Rattus norvegicus ATP synthase peripheral stalk subunit d, mitochondrial (Atp5pd)

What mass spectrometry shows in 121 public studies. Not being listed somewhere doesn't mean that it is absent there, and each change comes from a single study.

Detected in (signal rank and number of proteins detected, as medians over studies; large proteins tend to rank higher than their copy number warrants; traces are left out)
* kidney tubules — rank 20 of 5900 (1 study)
* glomerulus — rank 29 of 6200 (1 study)
* atrial cardiomyocytes — rank 68 of 4400 (1 study)
* heart ventricle — rank 50 of 2100 (1 study)
* heart — rank 66 of 2100 (14 studies, middle half 50 to 94)
* right ventricle — rank 50 of 1000 (1 study)
* heart left ventricle — rank 100 of 3000 (6 studies, 41 to 220)
* spinal dorsal horn — rank 75 of 1700 (1 study)
* cerebral cortex — rank 120 of 3900 (1 study)
* cortical neurons — rank 140 of 4700 (1 study)
* kidney — rank 130 of 4000 (6 studies, 56 to 360)
* neocortex — rank 120 of 3300 (1 study)
* cardiomyocytes — rank 130 of 3500 (4 studies, 41 to 610)
* primary hepatocytes — rank 110 of 2200 (1 study)
* muscle — rank 91 of 1400 (1 study)
* hippocampus — rank 150 of 3800 (10 studies, middle half 120 to 160)
* frontal cortex — rank 200 of 5800 (2 studies, 140 to 260)
* skeletal muscle — rank 150 of 2600 (2 studies, 93 to 200)
* plantaris muscle — rank 100 of 1100 (1 study)
* brain — rank 180 of 3200 (9 studies, middle half 120 to 380)
* spinal cord — rank 260 of 5500 (4 studies, 170 to 290)
* nucleus accumbens — rank 270 of 5900 (2 studies, 140 to 410)
* cochlea — rank 160 of 2000 (1 study)
* medial amygdala — rank 240 of 4500 (1 study)
* liver — rank 200 of 3000 (14 studies, middle half 150 to 270)
* R28 cells — rank 250 of 4200 (1 study)
* ependymal cells — rank 140 of 1100 (1 study)
* trigeminal ganglion — rank 310 of 4800 (1 study)
* cerebellar white matter — rank 310 of 4900 (1 study)
* cerebellum molecular layer — rank 330 of 5100 (1 study)
* INS-1 832/13 cells — rank 260 of 3200 (1 study)
* medial prefrontal cortex — rank 320 of 4500 (1 study)
* tibialis anterior muscle — rank 130 of 640 (1 study)
* liver microtissues — rank 160 of 880 (1 study)
* colon — rank 230 of 1800 (1 study)
* cultured neuronal cells — rank 450 of 6300 (1 study)
* thymus — rank 360 of 3800 (1 study)
* cardiomyocyte-neuron co-culture — rank 290 of 2500 (1 study)
* neurointermediate lobe of pituitary — rank 500 of 7400 (2 studies, 410 to 600)
* RCS cells — rank 350 of 3400 (1 study)
* spermatocytes — rank 400 of 4300 (1 study)
* PC12 cells — rank 360 of 3600 (1 study)
* biotube graft — rank 240 of 1600 (1 study)
* prostate — rank 410 of 3900 (1 study)
* ovary — rank 330 of 2400 (1 study)
* Sertoli cells — rank 460 of 4400 (1 study)
* primitive heart tube — rank 590 of 7100 (1 study)
* INS-1E cells — rank 580 of 6300 (2 studies, 440 to 720)
* gastrocnemius muscle — rank 150 of 400 (1 study)
* spermatids — rank 490 of 4200 (1 study)
* retina — rank 210 of 690 (1 study)
* astrocytes — rank 420 of 2200 (2 studies, 310 to 520)
* blood — rank 330 of 1400 (1 study)
* heart primordium — rank 770 of 7200 (1 study)
* submandibular gland — rank 620 of 4700 (1 study)
* lateral septum — rank 580 of 3800 (1 study)
* spleen — rank 510 of 2600 (1 study)
* bone marrow mesenchymal stromal cells — rank 870 of 7300 (1 study)
* visual cortex — rank 460 of 1900 (1 study)
* lung — rank 790 of 5100 (3 studies, 720 to 790)
* INS-1 cells — rank 810 of 5000 (1 study)
* testis — rank 640 of 3000 (4 studies, 360 to 1000)
* cardiac fibroblasts — rank 640 of 2800 (1 study)
* C6 cells — rank 580 of 1100 (2 studies, 260 to 910)
* NR8383 macrophages — rank 770 of 1300 (1 study)
* NR8383 cells — rank 1600 of 3700 (2 studies, 680 to 2500)
* oligodendrocyte precursor cells — rank 1800 of 3400 (1 study)

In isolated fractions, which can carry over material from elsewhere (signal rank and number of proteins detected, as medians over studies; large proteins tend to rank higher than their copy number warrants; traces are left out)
* kidney, mitochondria — rank 13 of 810 (1 study)
* right ventricle, mitochondria — rank 51 of 2500 (1 study)
* frontal cortex, synaptosomes — rank 140 of 6700 (1 study)
* INS-1E cells, membranes — rank 170 of 9300 (1 study)
* striatum, membranes — rank 88 of 2400 (1 study)
* hippocampus, synaptosomes — rank 93 of 2100 (1 study)
* hippocampus, synaptoneurosomes — rank 140 of 3800 (1 study)
* heart, mitochondria — rank 86 of 790 (1 study)
* liver, microsomes — rank 270 of 5400 (1 study)
* L6 myoblasts, membranes — rank 290 of 6200 (1 study)
* prefrontal cortex, synaptosomes — rank 160 of 1800 (1 study)
* cardiomyocytes, membranes and myofilaments — rank 160 of 1500 (1 study)
* cultured neurons, membranes — rank 450 of 2300 (1 study)
* PC12 cells, culture medium — rank 330 of 1200 (1 study)
* INS-1E cells, nucleus — rank 1300 of 9300 (1 study)

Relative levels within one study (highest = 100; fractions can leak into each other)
* heart 100, skeletal muscle 44, kidney 23, liver 17, down to lung 2
* kidney 100, skeletal muscle 76, testis 17, lung 15
* kidney 100, brain 70, liver 70, testis 28
* fractions of INS-1E cells: membranes 100, whole 41, nucleus 15, cytoplasm 1

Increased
* 3 days of differentiation vs undifferentiated myoblasts, in membrane-enriched fraction of rat L6 myoblast cell line differentiated into myotubes: 1.3-fold (n=3)
* 7-day myotubes vs undifferentiated myoblasts, in membrane-enriched fraction of rat L6 myoblast cell line differentiated into myotubes: 1.5-fold (n=3)
* pork protein diet vs casein diet, in liver of male Sprague-Dawley rats: 1.8-fold (n=10)

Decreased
* supravalvar aortic stenosis vs sham control, both sedentary, in left ventricle myocardium of adult Wistar rats: 1.7-fold (n=10)

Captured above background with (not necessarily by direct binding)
* PDE2A2-mCherry pull-down vs mCherry alone, in RFP-Trap pull-downs from neonatal rat ventricular myocytes: quantified only in PDE2A2 bait (n=3)
* PDE3A1-mCherry pull-down vs mCherry alone, in RFP-Trap pull-downs from neonatal rat ventricular myocytes: quantified only in PDE3A1 bait (n=3)

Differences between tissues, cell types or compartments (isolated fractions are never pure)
* cardiac fibroblasts vs cardiomyocytes, in Rattus norvegicus: 5.5-fold lower (n=3)
* defect callus with scaffold vs contralateral bone, diabetic rats, 21 days, in femoral bone tissue of rats: 1.7-fold higher (n=4)
* cytoplasm vs total lysate, in Rattus norvegicus INS-1E cells: 62-fold lower (n=3)
* membrane fraction vs total lysate, in Rattus norvegicus INS-1E cells: 2-fold higher (n=3)
* nucleus vs total lysate, in Rattus norvegicus INS-1E cells: 2.5-fold lower (n=3)
* kidney vs lung, in Rattus norvegicus: 10-fold higher (n=8, technical repeats)
* tubules vs glomeruli, after ex vivo perifusion, in Rattus norvegicus: 2.4-fold higher (n=3)
* lung vs kidney, in Rattus norvegicus: 7.2-fold lower (n=4)
* skeletal muscle vs liver, both fresh frozen, in Rattus norvegicus: 3.8-fold higher (n=4)
* testis vs liver, both fresh frozen, in Rattus norvegicus: 2.5-fold lower (n=4)
* testis vs kidney, in Rattus norvegicus: 5.6-fold lower (n=4)
* testis vs liver, in Rattus norvegicus: 2.4-fold lower (n=3)